nol9 – Polynucleotide 5'-hydroxyl-kinase NOL9 in Danio rerio

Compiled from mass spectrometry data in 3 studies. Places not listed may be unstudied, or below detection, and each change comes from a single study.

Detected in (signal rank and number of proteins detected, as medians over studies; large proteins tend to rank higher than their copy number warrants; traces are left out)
  embryo | rank 3900 of 7700 (1 study)
  PAC2 cells | rank 3900 of 6400 (1 study)
  larva | rank 4000 of 6000 (1 study)